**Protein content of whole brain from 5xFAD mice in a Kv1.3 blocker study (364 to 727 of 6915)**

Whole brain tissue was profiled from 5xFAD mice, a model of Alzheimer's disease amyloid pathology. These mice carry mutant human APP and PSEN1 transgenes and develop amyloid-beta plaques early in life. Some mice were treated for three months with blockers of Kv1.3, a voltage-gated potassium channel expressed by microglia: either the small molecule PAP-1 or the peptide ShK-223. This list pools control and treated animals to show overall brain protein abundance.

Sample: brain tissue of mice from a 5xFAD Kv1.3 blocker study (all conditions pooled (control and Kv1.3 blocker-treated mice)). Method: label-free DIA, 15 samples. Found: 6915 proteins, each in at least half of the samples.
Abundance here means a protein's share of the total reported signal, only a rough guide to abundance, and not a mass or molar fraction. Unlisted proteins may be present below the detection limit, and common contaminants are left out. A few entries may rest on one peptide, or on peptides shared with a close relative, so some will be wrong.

* Pdgfra – Platelet-derived growth factor receptor alpha  0.043%
* Atp2a2 – Sarcoplasmic/endoplasmic reticulum calcium ATPase 2  0.043%
* Baiap2 – BAR/IMD domain-containing adapter protein 2  0.043%
* Ap3s1 – AP-3 complex subunit sigma-1  0.043%
* Smchd1 – Structural maintenance of chromosomes flexible hinge domain-containing protein 1  0.042%
* Lhb – Lutropin subunit beta  0.042%
* Qdpr – Dihydropteridine reductase  0.042%
* Arpc2 – Actin-related protein 2/3 complex subunit 2  0.042%
* Rap1b – Ras-related protein Rap-1b  0.042%
* Capza2 – F-actin-capping protein subunit alpha-2  0.042%
* Pla2g7 – Platelet-activating factor acetylhydrolase  0.042%
* Ralgapb – Ral GTPase-activating protein subunit beta  0.041%
* Arpc4 – Actin-related protein 2/3 complex subunit 4  0.041%
* P3h4 – Endoplasmic reticulum protein SC65  0.041%
* Tbc1d7 – TBC1 domain family member 7  0.041%
* Atp6v1c1 – V-type proton ATPase subunit C 1  0.041%
* Pdxk – Pyridoxal kinase  0.041%
* Stmn2 – Stathmin-2  0.041%
* Ly6h – Lymphocyte antigen 6H  0.041%
* Eef2 – Elongation factor 2  0.041%
* Stip1 – Stress-induced-phosphoprotein 1  0.041%
* Actbl2 – Beta-actin-like protein 2  0.04%
* Neu1 – Sialidase-1  0.04%
* Glo1 – Lactoylglutathione lyase  0.04%
* Lamb1 – Laminin subunit beta-1  0.04%
* Ttc7b – Tetratricopeptide repeat protein 7B  0.04%
* Phb2 – Prohibitin-2  0.04%
* Akap5 – A-kinase anchor protein 5  0.04%
* Sv2b – Synaptic vesicle glycoprotein 2B  0.04%
* Dcaf12 – DDB1- and CUL4-associated factor 12  0.04%
* Cadm2 – Cell adhesion molecule 2  0.04%
* Vcam1 – Vascular cell adhesion protein 1  0.039%
* Ndufa13 – NADH dehydrogenase [ubiquinone] 1 alpha subcomplex subunit 13  0.039%
* Ppp2ca – Serine/threonine-protein phosphatase 2A catalytic subunit alpha isoform  0.039%
* Gtf2i – General transcription factor II-I  0.039%
* Id1 – DNA-binding protein inhibitor ID-1  0.039%
* Rab6a – Ras-related protein Rab-6A  0.039%
* Rab7a – Ras-related protein Rab-7a  0.039%
* Lrrc47 – Leucine-rich repeat-containing protein 47  0.039%
* Osbp – Oxysterol-binding protein 1  0.039%
* Gpc1 – Glypican-1  0.039%
* Dhrs4 – Dehydrogenase/reductase SDR family member 4  0.039%
* Ankrd34b – Ankyrin repeat domain-containing protein 34B  0.039%
* Bcs1l – Mitochondrial chaperone BCS1  0.039%
* Slc25a23 – Mitochondrial adenyl nucleotide antiporter SLC25A23  0.039%
* Ppp1cb – Serine/threonine-protein phosphatase PP1-beta catalytic subunit  0.039%
* Immt – MICOS complex subunit Mic60  0.039%
* Ndufb3 – NADH dehydrogenase [ubiquinone] 1 beta subcomplex subunit 3  0.039%
* Otub1 – Ubiquitin thioesterase OTUB1  0.039%
* Pdia4 – Protein disulfide-isomerase A4  0.039%
* Med20 – Mediator of RNA polymerase II transcription subunit 20  0.038%
* Dstn – Destrin  0.038%
* Map2k2 – Dual specificity mitogen-activated protein kinase kinase 2  0.038%
* Map1b – Microtubule-associated protein 1B  0.038%
* Purg – Purine-rich element-binding protein gamma  0.038%
* Eif4a2 – Eukaryotic initiation factor 4A-II  0.038%
* Dnmt3l – DNA (cytosine-5)-methyltransferase 3-like  0.038%
* Prkcb – Protein kinase C beta type  0.038%
* Gns – N-acetylglucosamine-6-sulfatase  0.038%
* Myo1b – Unconventional myosin-Ib  0.038%
* Bcan – Brevican core protein  0.038%
* St13 – Hsc70-interacting protein  0.037%
* Hapln1 – Hyaluronan and proteoglycan link protein 1  0.037%
* Capzb – F-actin-capping protein subunit beta  0.037%
* Hba – Hemoglobin subunit alpha  0.037%
* H1-1 – Histone H1.1  0.037%
* Rps11 – Small ribosomal subunit protein uS17  0.037%
* Pea15 – Astrocytic phosphoprotein PEA-15  0.037%
* Tpm3 – Tropomyosin alpha-3 chain  0.037%
* Add1 – Alpha-adducin  0.037%
* Dbn1 – Drebrin  0.037%
* Palm – Paralemmin-1  0.037%
* Ndufc2 – NADH dehydrogenase [ubiquinone] 1 subunit C2  0.037%
* Eif5a – Eukaryotic translation initiation factor 5A-1  0.037%
* Prkar1b – cAMP-dependent protein kinase type I-beta regulatory subunit  0.036%
* Arl8a – ADP-ribosylation factor-like protein 8A  0.036%
* H1-0 – Histone H1.0  0.036%
* Ap2a2 – AP-2 complex subunit alpha-2  0.036%
* Hsf2 – Heat shock factor protein 2  0.036%
* Hnrnpll – Heterogeneous nuclear ribonucleoprotein L-like  0.036%
* Napg – Gamma-soluble NSF attachment protein  0.036%
* Gripap1 – GRIP1-associated protein 1  0.036%
* Gnai2 – Guanine nucleotide-binding protein G(i) subunit alpha-2  0.036%
* Eef1b – Elongation factor 1-beta  0.035%
* Slc6a11 – Sodium- and chloride-dependent GABA transporter 3  0.035%
* Hspa4 – Heat shock 70 kDa protein 4  0.035%
* Ppp1r21 – Protein phosphatase 1 regulatory subunit 21  0.035%
* Hnrnpa3 – Heterogeneous nuclear ribonucleoprotein A3  0.035%
* Rida – 2-iminobutanoate/2-iminopropanoate deaminase  0.035%
* Hpcal1 – Hippocalcin-like protein 1  0.035%
* Ptms – Parathymosin  0.034%
* Lsamp – Limbic system-associated membrane protein  0.034%
* Gnaq – Guanine nucleotide-binding protein G(q) subunit alpha  0.034%
* Kmt2a – Histone-lysine N-methyltransferase 2A  0.034%
* Phyhipl – Phytanoyl-CoA hydroxylase-interacting protein-like  0.034%
* Nlgn2 – Neuroligin-2  0.034%
* Cotl1 – Coactosin-like protein  0.034%
* Reep5 – Receptor expression-enhancing protein 5  0.034%
* Actr2 – Actin-related protein 2  0.034%
* Slc12a5 – Solute carrier family 12 member 5  0.034%
* Phb1 – Prohibitin 1  0.034%
* Kras – GTPase KRas  0.034%
* Hnrnph1 – Heterogeneous nuclear ribonucleoprotein H  0.034%
* Actr1a – Alpha-centractin  0.033%
* Atp6ap1 – V-type proton ATPase subunit S1  0.033%
* Fabp5 – Fatty acid-binding protein 5  0.033%
* Rplp2 – Large ribosomal subunit protein P2  0.033%
* Hbb-b1 – Hemoglobin subunit beta-1  0.033%
* Gnai1 – Guanine nucleotide-binding protein G(i) subunit alpha-1  0.033%
* Timm44 – Mitochondrial import inner membrane translocase subunit TIM44  0.033%
* Prl2c2 – Prolactin-2C2  0.033%
* Cadps – Calcium-dependent secretion activator 1  0.033%
* Rap2a – Ras-related protein Rap-2a  0.032%
* Anxa5 – Annexin A5  0.032%
* Epb41l3 – Band 4.1-like protein 3  0.032%
* Actr1b – Beta-centractin  0.032%
* Hspa12a – Heat shock 70 kDa protein 12A  0.032%
* Lasp1 – LIM and SH3 domain protein 1  0.032%
* Eif5b – Eukaryotic translation initiation factor 5B  0.032%
* Omg – Oligodendrocyte-myelin glycoprotein  0.032%
* Scamp5 – Secretory carrier-associated membrane protein 5  0.032%
* Cstb – Cystatin-B  0.032%
* Arpc3 – Actin-related protein 2/3 complex subunit 3  0.032%
* Rab3c – Ras-related protein Rab-3C  0.032%
* Cpne6 – Copine-6  0.032%
* Trio – Triple functional domain protein  0.032%
* Cadm3 – Cell adhesion molecule 3  0.031%
* Ndufaf2 – NADH dehydrogenase [ubiquinone] 1 alpha subcomplex assembly factor 2  0.031%
* Hnrnpl – Heterogeneous nuclear ribonucleoprotein L  0.031%
* Csrp1 – Cysteine and glycine-rich protein 1  0.031%
* Usp14 – Ubiquitin carboxyl-terminal hydrolase 14  0.031%
* Lrrn1 – Leucine-rich repeat neuronal protein 1  0.031%
* Camk1 – Calcium/calmodulin-dependent protein kinase type 1  0.031%
* Arpc1a – Actin-related protein 2/3 complex subunit 1A  0.031%
* Vapb – Vesicle-associated membrane protein-associated protein B  0.031%
* Hsph1 – Heat shock protein 105 kDa  0.031%
* Vat1l – Synaptic vesicle membrane protein VAT-1 homolog-like  0.031%
* Ank2 – Ankyrin-2  0.031%
* Kcnab2 – Voltage-gated potassium channel subunit beta-2  0.03%
* Uqcr10 – Cytochrome b-c1 complex subunit 9  0.03%
* Pvalb – Parvalbumin alpha  0.03%
* Ncl – Nucleolin  0.03%
* Gng12 – Guanine nucleotide-binding protein G(I)/G(S)/G(O) subunit gamma-12  0.03%
* Add2 – Beta-adducin  0.03%
* Hnrnpul2 – Heterogeneous nuclear ribonucleoprotein U-like protein 2  0.03%
* Cyfip2 – Cytoplasmic FMR1-interacting protein 2  0.03%
* Necap1 – Adaptin ear-binding coat-associated protein 1  0.03%
* Rps16 – Small ribosomal subunit protein uS9  0.03%
* Ndufa12 – NADH dehydrogenase [ubiquinone] 1 alpha subcomplex subunit 12  0.029%
* Ipo9 – Importin-9  0.029%
* Tpcn2 – Two pore channel protein 2  0.029%
* Myl6b – Myosin light chain 6B  0.029%
* Gnaz – Guanine nucleotide-binding protein G(z) subunit alpha  0.029%
* Atp6v1f – V-type proton ATPase subunit F  0.029%
* Cbr1 – Carbonyl reductase [NADPH] 1  0.029%
* Mapre3 – Microtubule-associated protein RP/EB family member 3  0.029%
* Septin9 – Septin-9  0.029%
* Acan – Aggrecan core protein  0.029%
* Hpca – Neuron-specific calcium-binding protein hippocalcin  0.029%
* Nwd2 – NACHT and WD repeat domain-containing protein 2  0.029%
* Cd81 – CD81 antigen  0.029%
* Pitpna – Phosphatidylinositol transfer protein alpha isoform  0.029%
* Pafah1b2 – Platelet-activating factor acetylhydrolase IB subunit alpha2  0.029%
* Ptges3 – Prostaglandin E synthase 3  0.029%
* Rhob – Rho-related GTP-binding protein RhoB  0.029%
* Dnm1l – Dynamin-1-like protein  0.029%
* Camk2g – Calcium/calmodulin-dependent protein kinase type II subunit gamma  0.029%
* S100b – Protein S100-B  0.029%
* Ncan – Neurocan core protein  0.029%
* Gnai3 – Guanine nucleotide-binding protein G(i) subunit alpha-3  0.029%
* Atp9a – Probable phospholipid-transporting ATPase IIA  0.029%
* Mag – Myelin-associated glycoprotein  0.028%
* Gmfb – Glia maturation factor beta  0.028%
* Npm1 – Nucleophosmin  0.028%
* Usp5 – Ubiquitin carboxyl-terminal hydrolase 5  0.028%
* Clu – Clusterin  0.028%
* Atp6v1d – V-type proton ATPase subunit D  0.028%
* Scp2 – Sterol carrier protein 2  0.028%
* Cyb5b – Cytochrome b5 type B  0.028%
* Sirt2 – NAD-dependent protein deacetylase sirtuin-2  0.028%
* Eef1d – Elongation factor 1-delta  0.028%
* Abcb1a – ATP-dependent translocase ABCB1  0.028%
* Prrt2 – Proline-rich transmembrane protein 2  0.028%
* Prkar2a – cAMP-dependent protein kinase type II-alpha regulatory subunit  0.028%
* Alb – Albumin  0.028%
* Pak2 – Serine/threonine-protein kinase PAK 2  0.028%
* Mtatp8 – ATP synthase F(0) complex subunit 8  0.028%
* Camkv – CaM kinase-like vesicle-associated protein  0.028%
* Ppp1r1b – Protein phosphatase 1 regulatory subunit 1B  0.028%
* Lin7a – Protein lin-7 homolog A  0.028%
* C1qb – Complement C1q subcomponent subunit B  0.027%
* Eef1g – Elongation factor 1-gamma  0.027%
* Rpsa – Small ribosomal subunit protein uS2  0.027%
* Sumo2 – Small ubiquitin-related modifier 2  0.027%
* Skp1 – S-phase kinase-associated protein 1  0.027%
* Hnrnpa1 – Heterogeneous nuclear ribonucleoprotein A1  0.027%
* Cap1 – Adenylyl cyclase-associated protein 1  0.027%
* Trpv6 – Transient receptor potential cation channel subfamily V member 6  0.027%
* Snx27 – Sorting nexin-27  0.027%
* Msn – Moesin  0.027%
* Psmd9 – 26S proteasome non-ATPase regulatory subunit 9  0.027%
* Napa – Alpha-soluble NSF attachment protein  0.027%
* Tubb2b – Tubulin beta-2B chain  0.027%
* Actr3 – Actin-related protein 3  0.027%
* Epb41l2 – Band 4.1-like protein 2  0.027%
* Crip2 – Cysteine-rich protein 2  0.027%
* Uros – Uroporphyrinogen-III synthase  0.027%
* Prkar2b – cAMP-dependent protein kinase type II-beta regulatory subunit  0.027%
* Adprs – ADP-ribosylhydrolase ARH3  0.027%
* Necab3 – N-terminal EF-hand calcium-binding protein 3  0.026%
* Map1lc3b – Microtubule-associated protein 1 light chain 3 beta  0.026%
* Bambi – BMP and activin membrane-bound inhibitor homolog  0.026%
* Dpf3 – Zinc finger protein DPF3  0.026%
* Mtch2 – Mitochondrial carrier homolog 2  0.026%
* Cst3 – Cystatin-C  0.026%
* Psma6 – Proteasome subunit alpha type-6  0.026%
* Fis1 – Mitochondrial fission 1 protein  0.026%
* Phldb1 – Pleckstrin homology-like domain family B member 1  0.026%
* Mapre1 – Microtubule-associated protein RP/EB family member 1  0.026%
* Apoo – MICOS complex subunit Mic26  0.025%
* Asrgl1 – Isoaspartyl peptidase/L-asparaginase  0.025%
* Asns – Asparagine synthetase [glutamine-hydrolyzing]  0.025%
* Pip5k1c – Phosphatidylinositol 4-phosphate 5-kinase type-1 gamma  0.025%
* Psma3 – Proteasome subunit alpha type-3  0.025%
* Nap1l4 – Nucleosome assembly protein 1-like 4  0.025%
* Dync1li1 – Cytoplasmic dynein 1 light intermediate chain 1  0.025%
* Ola1 – Obg-like ATPase 1  0.025%
* Rnpep – Aminopeptidase B  0.025%
* Gna13 – Guanine nucleotide-binding protein subunit alpha-13  0.025%
* Negr1 – Neuronal growth regulator 1  0.025%
* Igsf8 – Immunoglobulin superfamily member 8  0.025%
* Synpo – Synaptopodin  0.025%
* Ndufs5 – NADH dehydrogenase [ubiquinone] iron-sulfur protein 5  0.025%
* Rps3a – Small ribosomal subunit protein eS1  0.024%
* Ap3m2 – AP-3 complex subunit mu-2  0.024%
* Psma1 – Proteasome subunit alpha type-1  0.024%
* Pcmt1 – Protein-L-isoaspartate(D-aspartate) O-methyltransferase  0.024%
* Cct2 – T-complex protein 1 subunit beta  0.024%
* Sart1 – U4/U6.U5 tri-snRNP-associated protein 1  0.024%
* Cd47 – Leukocyte surface antigen CD47  0.024%
* Cyrib – CYFIP-related Rac1 interactor B  0.024%
* Ddt – D-dopachrome decarboxylase  0.024%
* Napepld – N-acyl-phosphatidylethanolamine-hydrolyzing phospholipase D  0.024%
* Fbxo3 – F-box only protein 3  0.024%
* Gng2 – Guanine nucleotide-binding protein G(I)/G(S)/G(O) subunit gamma-2  0.024%
* Dctn2 – Dynactin subunit 2  0.024%
* Cacna1a – Voltage-dependent P/Q-type calcium channel subunit alpha-1A  0.024%
* Nrxn3  0.024%
* Taldo1 – Transaldolase  0.024%
* Lmnb1 – Lamin-B1  0.024%
* Doc2a – Double C2-like domain-containing protein alpha  0.024%
* Cand1 – Cullin-associated NEDD8-dissociated protein 1  0.024%
* Rpl12 – Large ribosomal subunit protein uL11  0.024%
* Dync1h1 – Cytoplasmic dynein 1 heavy chain 1  0.024%
* Dpysl5 – Dihydropyrimidinase-related protein 5  0.024%
* Rps13 – Small ribosomal subunit protein uS15  0.024%
* Idh1 – Isocitrate dehydrogenase [NADP] cytoplasmic  0.024%
* Psma5 – Proteasome subunit alpha type-5  0.024%
* Itpka – Inositol-trisphosphate 3-kinase A  0.024%
* Mpst – 3-mercaptopyruvate sulfurtransferase  0.024%
* Tpp1 – Tripeptidyl-peptidase 1  0.024%
* Rpl7a – Large ribosomal subunit protein eL8  0.024%
* Wdr37 – WD repeat-containing protein 37  0.024%
* Rpl22 – Large ribosomal subunit protein eL22  0.024%
* Psd3 – PH and SEC7 domain-containing protein 3  0.024%
* Rab35 – Ras-related protein Rab-35  0.023%
* Rala – Ras-related protein Ral-A  0.023%
* Ctsb – Cathepsin B  0.023%
* Smtn – Smoothelin  0.023%
* Arl8b – ADP-ribosylation factor-like protein 8B  0.023%
* Anxa6 – Annexin A6  0.023%
* Psma7 – Proteasome subunit alpha type-7  0.023%
* Ctbp1 – C-terminal-binding protein 1  0.023%
* Npepps – Puromycin-sensitive aminopeptidase  0.023%
* Rps25 – Small ribosomal subunit protein eS25  0.023%
* Uqcrq – Cytochrome b-c1 complex subunit 8  0.023%
* Clptm1 – Putative lipid scramblase CLPTM1  0.023%
* H2bc26/H2bu2 – Histone H2B type 3-B  0.023%
* Fus – RNA-binding protein FUS  0.023%
* Hexb – Beta-hexosaminidase subunit beta  0.023%
* Cit – Citron Rho-interacting kinase  0.023%
* Myl6 – Myosin light polypeptide 6  0.023%
* Elavl3 – ELAV-like protein 3  0.023%
* Calb1 – Calbindin  0.023%
* Slc30a3 – Probable proton-coupled zinc antiporter SLC30A3  0.023%
* Ap3d1 – AP-3 complex subunit delta-1  0.023%
* Pafah1b1 – Platelet-activating factor acetylhydrolase IB subunit beta  0.023%
* Ndufa6 – NADH dehydrogenase [ubiquinone] 1 alpha subcomplex subunit 6  0.023%
* Synj1 – Synaptojanin-1  0.023%
* Aco1 – Cytoplasmic aconitate hydratase  0.023%
* Tomm70 – Mitochondrial import receptor subunit TOM70  0.023%
* Ruvbl2 – RuvB-like 2  0.022%
* Psmd13 – 26S proteasome non-ATPase regulatory subunit 13  0.022%
* Ube2m – NEDD8-conjugating enzyme Ubc12  0.022%
* Rpl23a – Large ribosomal subunit protein uL23  0.022%
* Camk2d – Calcium/calmodulin-dependent protein kinase type II subunit delta  0.022%
* Sh3bgrl3 – SH3 domain-binding glutamic acid-rich-like protein 3  0.022%
* Rps19 – Small ribosomal subunit protein eS19  0.022%
* Rab6b – Ras-related protein Rab-6B  0.022%
* Acly – ATP-citrate synthase  0.022%
* Cd9 – CD9 antigen  0.022%
* Wasf1 – Actin-binding protein WASF1  0.022%
* Psat1 – Phosphoserine aminotransferase  0.022%
* Cct4 – T-complex protein 1 subunit delta  0.022%
* Wdr20 – WD repeat-containing protein 20  0.022%
* Pcbp1 – Poly(rC)-binding protein 1  0.022%
* Cacna2d1 – Voltage-dependent calcium channel subunit alpha-2/delta-1  0.022%
* Psmb5 – Proteasome subunit beta type-5  0.022%
* Syngap1 – Ras/Rap GTPase-activating protein SynGAP  0.022%
* Crat – Carnitine O-acetyltransferase  0.022%
* Nefh – Neurofilament heavy polypeptide  0.022%
* Epb41l1 – Band 4.1-like protein 1  0.022%
* Eif4h – Eukaryotic translation initiation factor 4H  0.022%
* Cct3 – T-complex protein 1 subunit gamma  0.022%
* Rps14 – Small ribosomal subunit protein uS11  0.022%
* Ppfia2 – Liprin-alpha-2  0.022%
* Pak1 – Serine/threonine-protein kinase PAK 1  0.022%
* Rpl17 – Large ribosomal subunit protein uL22  0.022%
* Dclk2 – Serine/threonine-protein kinase DCLK2  0.022%
* Hprt1 – Hypoxanthine-guanine phosphoribosyltransferase  0.021%
* Pgrmc1 – Membrane-associated progesterone receptor component 1  0.021%
* Akr1b1 – Aldo-keto reductase family 1 member B1  0.021%
* Cct5 – T-complex protein 1 subunit epsilon  0.021%
* Pitpnm1 – Membrane-associated phosphatidylinositol transfer protein 1  0.021%
* Nr3c2 – Mineralocorticoid receptor  0.021%
* Rpl11 – Large ribosomal subunit protein uL5  0.021%
* Sh3glb2 – Endophilin-B2  0.021%
* Anp32a – Acidic leucine-rich nuclear phosphoprotein 32 family member A  0.021%
* Ndufb10 – NADH dehydrogenase [ubiquinone] 1 beta subcomplex subunit 10  0.021%
* Hnrnpu – Heterogeneous nuclear ribonucleoprotein U  0.021%
* Rabep1 – Rab GTPase-binding effector protein 1  0.021%
* Atox1 – Copper transport protein ATOX1  0.021%
* Akr1a1 – Aldo-keto reductase family 1 member A1  0.021%
* Gpd1l – Glycerol-3-phosphate dehydrogenase 1-like protein  0.021%
* Nckap1 – Nck-associated protein 1  0.021%
* Elp5 – Elongator complex protein 5  0.021%
* Abi1 – Abl interactor 1  0.021%
* Vcpip1 – Deubiquitinating protein VCPIP1  0.021%
* Gch1 – GTP cyclohydrolase 1  0.021%
* Oxr1 – Oxidation resistance protein 1  0.021%
* Aldh1a1 – Aldehyde dehydrogenase 1A1  0.021%
* Rplp0 – Large ribosomal subunit protein uL10  0.021%
* Ndufb6 – NADH dehydrogenase [ubiquinone] 1 beta subcomplex subunit 6  0.021%
* Ptpn23 – Tyrosine-protein phosphatase non-receptor type 23  0.021%
* Traf7 – E3 ubiquitin-protein ligase TRAF7  0.021%
* Actn2 – Alpha-actinin-2  0.021%
* Scrn1 – Secernin-1  0.021%
* Acp1 – Low molecular weight phosphotyrosine protein phosphatase  0.021%
* Rps3 – Small ribosomal subunit protein uS3  0.021%
* Sbds – Ribosome maturation protein SBDS  0.02%
* Fkbp2 – Peptidyl-prolyl cis-trans isomerase FKBP2  0.02%
* Impa1 – Inositol monophosphatase 1  0.02%
* Sub1 – Activated RNA polymerase II transcriptional coactivator p15  0.02%
* Myl12b – Myosin regulatory light chain 12B  0.02%
* Slc8a2 – Sodium/calcium exchanger 2  0.02%
* Mapre2 – Microtubule-associated protein RP/EB family member 2  0.02%
* Cttn – Src substrate cortactin  0.02%
* Mocs3 – Adenylyltransferase and sulfurtransferase MOCS3  0.02%
* Vars1 – Valine--tRNA ligase  0.02%
* Gclc – Glutamate--cysteine ligase catalytic subunit  0.02%
* Cct8 – T-complex protein 1 subunit theta  0.02%
* Ttc39b – Tetratricopeptide repeat protein 39B  0.02%
* Grhpr – Glyoxylate reductase/hydroxypyruvate reductase  0.02%
* Atic – Bifunctional purine biosynthesis protein ATIC  0.02%